## fis (DNA-binding protein Fis), Acinetobacter baumannii

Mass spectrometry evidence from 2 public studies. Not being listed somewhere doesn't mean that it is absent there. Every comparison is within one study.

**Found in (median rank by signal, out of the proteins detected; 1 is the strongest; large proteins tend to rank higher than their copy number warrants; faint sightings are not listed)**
cultured cells	rank 920 of 2000 (2 studies, 820 to 1000)

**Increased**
xanthocillin X vs DMSO, in Acinetobacter baumannii ATCC 19606 cells: 2.2-fold (n=4)
surA skp degP triple knockout vs wild type, in membrane fractions of Acinetobacter baumannii AB5075 grown in LB: quantified only in triple knockout (n=3)

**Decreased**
xanthocillin X-resistant mutants vs wild type, in Acinetobacter baumannii ATCC 19606 cells: 1.6-fold (n=4)